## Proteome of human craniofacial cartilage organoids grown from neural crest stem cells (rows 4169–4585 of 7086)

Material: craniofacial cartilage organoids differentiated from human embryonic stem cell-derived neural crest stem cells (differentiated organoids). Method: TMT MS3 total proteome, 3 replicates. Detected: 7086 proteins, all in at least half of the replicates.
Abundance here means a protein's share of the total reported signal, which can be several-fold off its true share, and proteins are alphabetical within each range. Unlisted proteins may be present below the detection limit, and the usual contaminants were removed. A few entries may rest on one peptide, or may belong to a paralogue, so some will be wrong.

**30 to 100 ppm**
Alpha- and gamma-adaptin-binding protein p34 (AAGAB)
Protein AATF (AATF)
1-acylglycerol-3-phosphate O-acyltransferase ABHD5 (ABHD5)
Actin-binding LIM protein 1 (ABLIM1)
2-amino-3-carboxymuconate-6-semialdehyde decarboxylase (ACMSD)
Protein argonaute-1 (AGO1)
Transcription factor Gibbin (AHDC1)
Ankyrin repeat domain-containing protein 27 (ANKRD27)
Serine/threonine-protein phosphatase 6 regulatory ankyrin repeat subunit C (ANKRD52)
Aldehyde oxidase (AOX1)
AP-1 complex subunit sigma-2 (AP1S2)
AP-2 complex subunit sigma (AP2S1)
AP-4 complex subunit epsilon-1 (AP4E1)
Armadillo repeat-containing protein 1 (ARMC1)
Arylsulfatase L (ARSL)
ATPase family AAA domain-containing protein 2B (ATAD2B)
Ataxin-3 (ATXN3)
Ataxin-7-like protein 3 (ATXN7L3)
Brain and acute leukemia cytoplasmic protein (BAALC)
BAG family molecular chaperone regulator 1 (BAG1)
BCAS3 microtubule associated cell migration factor (BCAS3)
Beclin-1 (BECN1)
Biogenesis of lysosome-related organelles complex 1 subunit 2 (BLOC1S2)
Biogenesis of lysosome-related organelles complex 1 subunit 3 (BLOC1S3)
Biogenesis of lysosome-related organelles complex 1 subunit 4 (BLOC1S4)
Biogenesis of lysosome-related organelles complex 1 subunit 6 (BLOC1S6)
Polycomb complex protein BMI-1 (BMI1)
BMP-2-inducible protein kinase (BMP2K)
Vesicle transport protein SEC20 (BNIP1)
BCL2/adenovirus E1B 19 kDa protein-interacting protein 3 (BNIP3)
BolA-like protein 3 (BOLA3)
BLOC-1-related complex subunit 5 (BORCS5)
Transcription factor IIIB 90 kDa subunit (BRF1)
Breast cancer metastasis-suppressor 1-like protein (BRMS1L)
BSD domain-containing protein 1 (BSDC1)
BTB/POZ domain-containing protein 17 (BTBD17)
UPF0696 protein C11orf68 (C11orf68)
Caspase activity and apoptosis inhibitor 1 (CAAP1)
Cell adhesion molecule 2 (CADM2)
CaM kinase-like vesicle-associated protein (CAMKV)
Cytosolic arginine sensor for mTORC1 subunit 2 (CASTOR2)
Caveolae-associated protein 4 (CAVIN4)
E3 SUMO-protein ligase CBX4 (CBX4)
Coiled-coil domain-containing protein 191 (CCDC191)
Coiled-coil domain-containing protein 71 (CCDC71)
G2/mitotic-specific cyclin-B2 (CCNB2)
Cyclin-Y (CCNY)
Cyclin-Y-like protein 1 (CCNYL1)
Platelet glycoprotein 4 (CD36)
Membrane cofactor protein (CD46)
CD99 antigen-like protein 2 (CD99L2)
Cyclin-dependent kinase 17 (CDK17)
Cerebellar degeneration-related protein 2-like (CDR2L)
Centromere protein I (CENPI)
Cilia- and flagella-associated protein 298 (CFAP298)
Mitochondrial intermembrane space import and assembly protein 40 (CHCHD4)
N-chimaerin (CHN1)
Claudin domain-containing protein 1 (CLDND1)
Dual specificity protein kinase CLK4 (CLK4)
Polyribonucleotide 5'-hydroxyl-kinase Clp1 (CLP1)
Protein cornichon homolog 4 (CNIH4)
Metal transporter CNNM4 (CNNM4)
CCR4-NOT transcription complex subunit 7 (CNOT7)
CCR4-NOT transcription complex subunit 8 (CNOT8)
Contactin-associated protein 1 (CNTNAP1)
Cytochrome c oxidase assembly factor 1 homolog (COA1)
Cytochrome c oxidase assembly factor 6 homolog (COA6)
Collagen alpha-1(XXII) chain (COL22A1)
COMM domain-containing protein 10 (COMMD10)
COMM domain-containing protein 5 (COMMD5)
COP9 signalosome complex subunit 7a (COPS7A)
COP9 signalosome complex subunit 7b (COPS7B)
Atypical kinase COQ8B, mitochondrial (COQ8B)
Palmitoyl thioesterase CPT1C (CPT1C)
RNA polymerase II subunit A C-terminal domain phosphatase (CTDP1)
CTD small phosphatase-like protein 2 (CTDSPL2)
CWF19-like protein 2 (CWF19L2)
Cytohesin-3 (CYTH3)
Disabled homolog 2-interacting protein (DAB2IP)
Death-associated protein 1 (DAP)
DDB1- and CUL4-associated factor 16 (DCAF16)
mRNA-decapping enzyme 1A (DCP1A)
Epithelial discoidin domain-containing receptor 1 (DDR1)
GATOR1 complex protein DEPDC5 (DEPDC5)
Derlin-1 (DERL1)
Derlin-2 (DERL2)
Deoxyhypusine synthase (DHPS)
ATP-dependent RNA helicase DHX33 (DHX33)
Dimethyladenosine transferase (DIMT1)
DnaJ homolog subfamily B member 12 (DNAJB12)
DnaJ homolog subfamily B member 14 (DNAJB14)
DnaJ homolog subfamily B member 5 (DNAJB5)
Zinc finger protein neuro-d4 (DPF1)
Dipeptidyl peptidase 8 (DPP8)
Kinetochore-associated protein DSN1 homolog (DSN1)
tRNA-dihydrouridine(16/17) synthase [NAD(P)(+)]-like (DUS1L)
tRNA-dihydrouridine(20) synthase [NAD(P)+]-like (DUS2)
Segment polarity protein dishevelled homolog DVL-3 (DVL3)
Transcription factor COE3 (EBF3)
Embryonal Fyn-associated substrate (EFS)
Emerin (EMD)
Cytosolic endo-beta-N-acetylglucosaminidase (ENGASE)
Ephrin type-B receptor 2 (EPHB2)
Ena/VASP-like protein (EVL)
Exosome complex component CSL4 (EXOSC1)
Exosome complex component RRP4 (EXOSC2)
Exosome complex component RRP41 (EXOSC4)
Protein FAM118B (FAM118B)
Protein FAM210B, mitochondrial (FAM210B)
F-box/LRR-repeat protein 17 (FBXL17)
Tyrosine-protein kinase Fer (FER)
FYVE, RhoGEF and PH domain-containing protein 1 (FGD1)
Fibroblast growth factor 2 (FGF2)
Vascular endothelial growth factor receptor 3 (FLT4)
Forkhead box protein K2 (FOXK2)
Protein FRA10AC1 (FRA10AC1)
DOMON domain-containing protein FRRS1L (FRRS1L)
UAP56-interacting factor (FYTTD1)
Large ribosomal subunit protein mL64 (GADD45GIP1)
N-acetylgalactosamine kinase (GALK2)
Guanidinoacetate N-methyltransferase (GAMT)
Growth arrest-specific protein 6 (GAS6)
Glutamyl-tRNA(Gln) amidotransferase subunit B, mitochondrial (GATB)
GH3 domain-containing protein (GHDC)
Glomulin (GLMN)
Glycosyltransferase 8 domain-containing protein 2 (GLT8D2)
Glycolipid transfer protein (GLTP)
Glutamate dehydrogenase 2, mitochondrial (GLUD2)
Guanine nucleotide-binding protein G(I)/G(S)/G(O) subunit gamma-5 (GNG5)
Glucosamine 6-phosphate N-acetyltransferase (GNPNAT1)
Golgi SNAP receptor complex member 1 (GOSR1)
Golgi pH regulator B (GPR89B)
G-protein coupled receptor-associated sorting protein 2 (GPRASP2)
Protein Aster-C (GRAMD1C)
General transcription factor IIH subunit 2 (GTF2H2)
General transcription factor 3C polypeptide 6 (GTF3C6)
Histone H3.3 (H3-3A)
Very-long-chain (3R)-3-hydroxyacyl-CoA dehydratase 2 (HACD2)
HAUS augmin-like complex subunit 1 (HAUS1)
HAUS augmin-like complex subunit 3 (HAUS3)
HAUS augmin-like complex subunit 7 (HAUS7)
5'-deoxynucleotidase HDDC2 (HDDC2)
Headcase protein homolog (HECA)
E3 ubiquitin-protein ligase HECTD3 (HECTD3)
Protein HIRA (HIRA)
Homer protein homolog 1 (HOMER1)
HCLS1-binding protein 3 (HS1BP3)
3-keto-steroid reductase/17-beta-hydroxysteroid dehydrogenase 7 (HSD17B7)
Heat shock protein beta-8 (HSPB8)
Voltage-gated hydrogen channel 1 (HVCN1)
Iduronate 2-sulfatase (IDS)
Intraflagellar transport protein 70A (IFT70A)
Intraflagellar transport protein 88 homolog (IFT88)
Integrator complex subunit 10 (INTS10)
Integrator complex subunit 11 (INTS11)
Iron-responsive element-binding protein 2 (IREB2)
Insulin receptor substrate 2 (IRS2)
Iron-sulfur cluster assembly 2 homolog, mitochondrial (ISCA2)
Integrin alpha-4 (ITGA4)
Intersectin-2 (ITSN2)
Tyrosine-protein kinase JAK1 (JAK1)
Bifunctional peptidase and (3S)-lysyl hydroxylase JMJD7 (JMJD7)
Katanin p60 ATPase-containing subunit A1 (KATNA1)
Kelch repeat and BTB domain-containing protein 6 (KBTBD6)
BTB/POZ domain-containing protein KCTD18 (KCTD18)
BTB/POZ domain-containing protein KCTD21 (KCTD21)
Dyslexia-associated protein KIAA0319-like protein (KIAA0319L)
Kelch-like protein 22 (KLHL22)
Kinase suppressor of Ras 1 (KSR1)
Lethal(3)malignant brain tumor-like protein 2 (L3MBTL2)
Ragulator complex protein LAMTOR4 (LAMTOR4)
Ragulator complex protein LAMTOR5 (LAMTOR5)
La-related protein 4B (LARP4B)
Lipid droplet assembly factor 1 (LDAF1)
LETM1 domain-containing protein 1 (LETMD1)
LIM and cysteine-rich domains protein 1 (LMCD1)
Leucine-rich repeat-containing protein 58 (LRRC58)
Volume-regulated anion channel subunit LRRC8D (LRRC8D)
Protein LSM12 (LSM12)
U6 snRNA-associated Sm-like protein LSm3 (LSM3)
E3 ubiquitin-protein transferase MAEA (MAEA)
Epididymis-specific alpha-mannosidase (MAN2B2)
Alpha-mannosidase 2C1 (MAN2C1)
Mitogen-activated protein kinase kinase kinase 20 (MAP3K20)
Mitogen-activated protein kinase 10 (MAPK10)
Mitogen-activated protein kinase 7 (MAPK7)
Mitogen-activated protein kinase 8 (MAPK8)
Mediator of RNA polymerase II transcription subunit 18 (MED18)
Mediator of RNA polymerase II transcription subunit 29 (MED29)
Meteorin (METRN)
tRNA (guanine-N(7)-)-methyltransferase (METTL1)
tRNA N(3)-cytidine methyltransferase METTL2B (METTL2B)
Alpha-1,6-mannosyl-glycoprotein 2-beta-N-acetylglucosaminyltransferase (MGAT2)
E3 ubiquitin-protein ligase MGRN1 (MGRN1)
E3 ubiquitin-protein ligase MIB2 (MIB2)
MICOS complex subunit MIC13 (MICOS13)
Mitoguardin 1 (MIGA1)
Multiple inositol polyphosphate phosphatase 1 (MINPP1)
Muskelin (MKLN1)
Malonyl-CoA decarboxylase, mitochondrial (MLYCD)
Collagenase 3 (MMP13)
MOB kinase activator 2 (MOB2)
DNA-3-methyladenine glycosylase (MPG)
Large ribosomal subunit protein uL18m (MRPL18)
Large ribosomal subunit protein mL54 (MRPL54)
Ribosome-recycling factor, mitochondrial (MRRF)
Methenyltetrahydrofolate synthase domain-containing protein (MTHFSD)
Myosin-7 (MYH7)
N-alpha-acetyltransferase 30 (NAA30)
N-acylneuraminate-9-phosphatase (NANP)
Next to BRCA1 gene 1 protein (NBR1)
Neuronal calcium sensor 1 (NCS1)
NADH dehydrogenase [ubiquinone] 1 alpha subcomplex subunit 11 (NDUFA11)
NADH dehydrogenase [ubiquinone] 1 alpha subcomplex subunit 13 (NDUFA13)
NADH dehydrogenase [ubiquinone] 1 beta subcomplex subunit 4 (NDUFB4)
E3 ubiquitin-protein ligase NEDD4-like (NEDD4L)
Serine/threonine-protein kinase Nek1 (NEK1)
Negative elongation factor A (NELFA)
Negative elongation factor C/D (NELFCD)
Nischarin (NISCH)
NK-tumor recognition protein (NKTR)
Nephrocystin-1 (NPHP1)
Ribosyldihydronicotinamide dehydrogenase [quinone] (NQO2)
COUP transcription factor 2 (NR2F2)
Nuclear respiratory factor 1 (NRF1)
Neurexin-1 (NRXN1)
Kinetochore-associated protein NSL1 homolog (NSL1)
5-cytosine rRNA methyltransferase NSUN4 (NSUN4)
tRNA (cytosine(72)-C(5))-methyltransferase NSUN6 (NSUN6)
5'-nucleotidase domain-containing protein 3 (NT5DC3)
Endonuclease III-like protein 1 (NTHL1)
Tudor-interacting repair regulator protein (NUDT16L1)
Dehydrodolichyl diphosphate synthase complex subunit NUS1 (NUS1)
OTU domain-containing protein 7B (OTUD7B)
3-oxoacyl-[acyl-carrier-protein] synthase, mitochondrial (OXSM)
Phosphofurin acidic cluster sorting protein 2 (PACS2)
Protein kinase C and casein kinase substrate in neurons protein 3 (PACSIN3)
Protein PALS1 (PALS1)
Inactive serine protease PAMR1 (PAMR1)
Poly(ADP-ribose) glycohydrolase (PARG)
Poly [ADP-ribose] polymerase 2 (PARP2)
Pterin-4-alpha-carbinolamine dehydratase 2 (PCBD2)
Peflin (PEF1)
CDP-diacylglycerol--glycerol-3-phosphate 3-phosphatidyltransferase, mitochondrial (PGS1)
Lysine-specific demethylase PHF2 (PHF2)
PHD finger protein 21A (PHF21A)
PHD finger protein 23 (PHF23)
Histone lysine demethylase PHF8 (PHF8)
Peptidase inhibitor 15 (PI15)
Phosphatidylinositol 3-kinase regulatory subunit alpha (PIK3R1)
Pleckstrin homology domain-containing family A member 7 (PLEKHA7)
Pleckstrin homology domain-containing family A member 8 (PLEKHA8)
Pleckstrin homology domain-containing family O member 2 (PLEKHO2)
DNA polymerase epsilon subunit 3 (POLE3)
DNA-directed RNA polymerase II subunit GRINL1A (POLR2M)
DNA-directed RNA polymerase, mitochondrial (POLRMT)
Ribonuclease P protein subunit p29 (POP4)
Liprin-alpha-2 (PPFIA2)
Liprin-alpha-3 (PPFIA3)
Periplakin (PPL)
Protein regulator of cytokinesis 1 (PRC1)
PR domain zinc finger protein 10 (PRDM10)
5'-AMP-activated protein kinase catalytic subunit alpha-2 (PRKAA2)
Protein kinase C iota type (PRKCI)
Serine/threonine-protein kinase D2 (PRKD2)
Pre-mRNA-processing factor 40 homolog B (PRPF40B)
Proline-rich transmembrane protein 2 (PRRT2)
Exopolyphosphatase PRUNE1 (PRUNE1)
Proteasome subunit beta type-8 (PSMB8)
Proteasome subunit beta type-9 (PSMB9)
26S proteasome non-ATPase regulatory subunit 9 (PSMD9)
Receptor-type tyrosine-protein phosphatase gamma (PTPRG)
Transcriptional activator protein Pur-alpha (PURA)
Periodic tryptophan protein 1 homolog (PWP1)
Glutaminyl-peptide cyclotransferase-like protein (QPCTL)
Queuine tRNA-ribosyltransferase accessory subunit 2 (QTRT2)
Rab11 family-interacting protein 1 (RAB11FIP1)
Ras-related protein Rab-27A (RAB27A)
Guanine nucleotide exchange factor for Rab-3A (RAB3IL1)
Rab GTPase-activating protein 1-like (RABGAP1L)
Geranylgeranyl transferase type-2 subunit beta (RABGGTB)
Ras-related protein Rap-2c (RAP2C)
Rap guanine nucleotide exchange factor 2 (RAPGEF2)
Rap guanine nucleotide exchange factor 6 (RAPGEF6)
RB1-inducible coiled-coil protein 1 (RB1CC1)
RNA-binding motif, single-stranded-interacting protein 2 (RBMS2)
RNA-binding motif protein, X-linked 2 (RBMX2)
Calcipressin-1 (RCAN1)
RNA 3'-terminal phosphate cyclase-like protein (RCL1)
Reticulophagy regulator 2 (RETREG2)
RNA exonuclease 4 (REXO4)
MHC class II regulatory factor RFX1 (RFX1)
Serine/threonine-protein kinase RIO2 (RIOK2)
Serine/threonine-protein kinase RIO3 (RIOK3)
Protein rogdi homolog (ROGDI)
Ribulose-phosphate 3-epimerase (RPE)
Ribosomal protein eL42-like (RPL36AL)
Ribonuclease P protein subunit p30 (RPP30)
Ribosomal protein S6 kinase alpha-6 (RPS6KA6)
Ribosomal protein S6 kinase beta-1 (RPS6KB1)
Mitochondrial mRNA pseudouridine synthase RPUSD3 (RPUSD3)
Ribosomal RNA-processing protein 8 (RRP8)
RNA 3'-terminal phosphate cyclase (RTCA)
Rhotekin (RTKN)
Retrotransposon Gag-like protein 8C (RTL8C)
NAD(P)H oxidoreductase RTN4IP1, mitochondrial (RTN4IP1)
Protein Smaug homolog 1 (SAMD4A)
Histone deacetylase complex subunit SAP30L (SAP30L)
Secretory carrier-associated membrane protein 4 (SCAMP4)
Sterol regulatory element-binding protein cleavage-activating protein (SCAP)
Protein SCO1 homolog, mitochondrial (SCO1)
Secernin-3 (SCRN3)
Protein transport protein Sec61 subunit alpha isoform 2 (SEC61A2)
Selenoprotein M (SELENOM)
Sentrin-specific protease 7 (SENP7)
Selenide, water dikinase 1 (SEPHS1)
Histone-lysine N-methyltransferase SETMAR (SETMAR)
Leucine-rich repeat protein SHOC-2 (SHOC2)
Protein Shroom2 (SHROOM2)
Signal-induced proliferation-associated 1-like protein 1 (SIPA1L1)
Solute carrier family 12 member 7 (SLC12A7)
Solute carrier family 12 member 9 (SLC12A9)
Peroxisomal membrane protein PMP34 (SLC25A17)
Mitochondrial adenyl nucleotide antiporter SLC25A25 (SLC25A25)
Sodium-dependent phosphate transport protein 2C (SLC34A3)
Sodium-coupled neutral amino acid symporter 2 (SLC38A2)
Zinc transporter ZIP6 (SLC39A6)
SWI/SNF-related matrix-associated actin-dependent regulator of chromatin subfamily A-like protein 1 (SMARCAL1)
SWI/SNF-related matrix-associated actin-dependent regulator of chromatin subfamily D member 1 (SMARCD1)
Nonsense-mediated mRNA decay factor SMG7 (SMG7)
Small integral membrane protein 12 (SMIM12)
Histone-lysine N-methyltransferase SMYD3 (SMYD3)
Smad nuclear-interacting protein 1 (SNIP1)
Sorting nexin-13 (SNX13)
Sorting nexin-30 (SNX30)
Vinexin (SORBS3)
Son of sevenless homolog 1 (SOS1)
Transcription factor Sp1 (SP1)
Nuclear autoantigen Sp-100 (SP100)
Kinetochore protein Spc25 (SPC25)
Mitochondrial inner membrane m-AAA protease component paraplegin (SPG7)
SLIT-ROBO Rho GTPase-activating protein 1 (SRGAP1)
RNA polymerase II subunit A C-terminal domain phosphatase SSU72 (SSU72)
Stanniocalcin-1 (STC1)
Stanniocalcin-2 (STC2)
Stromal interaction molecule 2 (STIM2)
Serine/threonine-protein kinase 33 (STK33)
Syntaxin-18 (STX18)
Syntaxin-binding protein 4 (STXBP4)
Syntaxin-binding protein 6 (STXBP6)
Inactive C-alpha-formylglycine-generating enzyme 2 (SUMF2)
Synaptogyrin-2 (SYNGR2)
Synaptojanin-2-binding protein (SYNJ2BP)
Synaptotagmin-7 (SYT7)
Transforming acidic coiled-coil-containing protein 2 (TACC2)
Transcriptional adapter 2-beta (TADA2B)
Transcription initiation factor TFIID subunit 2 (TAF2)
Serine/threonine-protein kinase TAO2 (TAOK2)
Serine/threonine-protein kinase TAO3 (TAOK3)
TBC1 domain family member 5 (TBC1D5)
TATA box-binding protein-like 1 (TBPL1)
Transcription elongation factor, mitochondrial (TEFM)
Teneurin-3 (TENM3)
Telomeric repeat-binding factor 2 (TERF2)
Mitochondrial import inner membrane translocase subunit Tim13 (TIMM13)
Mitochondrial import inner membrane translocase subunit Tim8 B (TIMM8B)
Thymidine kinase, cytosolic (TK1)
Delta(14)-sterol reductase TM7SF2 (TM7SF2)
Bax inhibitor 1 (TMBIM6)
Calcium load-activated calcium channel (TMCO1)
Transmembrane protein 120A (TMEM120A)
Transmembrane protein 168 (TMEM168)
Transmembrane protein 41A (TMEM41A)
Transmembrane protein 47 (TMEM47)
Protein O-mannosyl-transferase TMTC2 (TMTC2)
DNA topoisomerase 3-alpha (TOP3A)
Trafficking protein particle complex subunit 1 (TRAPPC1)
Trafficking protein particle complex subunit 10 (TRAPPC10)
Trafficking protein particle complex subunit 13 (TRAPPC13)
Trafficking protein particle complex subunit 2-like protein (TRAPPC2L)
E3 ubiquitin-protein ligase TRIM13 (TRIM13)
E3 ubiquitin-protein ligase TRIM65 (TRIM65)
tRNA (uracil-5-)-methyltransferase homolog A (TRMT2A)
Pseudouridylate synthase TRUB1 (TRUB1)
TSC22 domain family protein 1 (TSC22D1)
TSC22 domain family protein 4 (TSC22D4)
Pre-rRNA-processing protein TSR2 homolog (TSR2)
Tetratricopeptide repeat protein 13 (TTC13)
Twinfilin-2 (TWF2)
Thioredoxin reductase 2, mitochondrial (TXNRD2)
Ubiquitin-associated domain-containing protein 2 (UBAC2)
Ubiquitin-conjugating enzyme E2 J1 (UBE2J1)
Ubiquitin-like protein 5 (UBL5)
Ubiquitin carboxyl-terminal hydrolase 13 (USP13)
Ubiquitin carboxyl-terminal hydrolase 16 (USP16)
Ubiquitin carboxyl-terminal hydrolase 19 (USP19)
Ubiquitin carboxyl-terminal hydrolase 36 (USP36)
Vascular cell adhesion protein 1 (VCAM1)
Vacuolar protein sorting-associated protein 28 homolog (VPS28)
WW domain-containing adapter protein with coiled-coil (WAC)
WASH complex subunit 3 (WASHC3)
WD repeat-containing protein 41 (WDR41)
Methylosome protein WDR77 (WDR77)
E3 ubiquitin-protein ligase XIAP (XIAP)
YEATS domain-containing protein 4 (YEATS4)
E3 SUMO-protein ligase ZBED1 (ZBED1)
Zinc finger and BTB domain-containing protein 14 (ZBTB14)
Zinc finger CCHC domain-containing protein 8 (ZCCHC8)
Zinc finger E-box-binding homeobox 1 (ZEB1)
Protrudin (ZFYVE27)
Zinc finger CCCH-type with G patch domain-containing protein (ZGPAT)
Zinc finger protein 22 (ZNF22)
Zinc finger protein 362 (ZNF362)
Zinc finger protein 460 (ZNF460)
Zinc finger protein 800 (ZNF800)
Protein ZNRD2 (ZNRD2)
Protein zyg-11 homolog B (ZYG11B)